Mouse heart metabolites after 10 Gy irradiation in iron-loaded mice (negative ion mode)

After two weeks of intravenous iron dextran infusions, mice were given 10 Gy of caesium-137 gamma radiation split into two doses three hours apart. Hearts were harvested four days later and compared with hearts from iron-loaded mice that were not irradiated. Metabolites were profiled by reversed-phase LC-MS in negative ion mode.

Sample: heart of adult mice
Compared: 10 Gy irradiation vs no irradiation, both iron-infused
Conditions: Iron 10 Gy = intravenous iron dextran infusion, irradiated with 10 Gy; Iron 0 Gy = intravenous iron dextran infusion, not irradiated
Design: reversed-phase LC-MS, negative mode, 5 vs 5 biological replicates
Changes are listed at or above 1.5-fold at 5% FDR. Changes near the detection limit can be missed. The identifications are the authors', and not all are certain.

Of 81 compounds compared, 3 were higher and 6 lower in “Iron 10 Gy” than in “Iron 0 Gy”.

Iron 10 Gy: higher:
molecule,fold change,consistent replicates
Adenylosuccinic acid,8.9×,5/5
CMP,2.6×,5/5
Oxaloacetic acid,1.8×,5/5

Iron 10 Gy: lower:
molecule,fold change,consistent replicates
"Fructose 1,6-bisphosphate",3.1×,5/5
Succinic acid,3.1×,5/5
GDP,2.5×,5/5
Arabitol,1.7×,5/5
Allantoin,1.7×,5/5
Ribose,1.6×,5/5

Adenylosuccinic acid, an intermediate of the purine nucleotide cycle, shows the largest increase, alongside CMP and oxaloacetic acid. Fructose 1,6-bisphosphate, succinic acid and GDP are among the metabolites that decrease.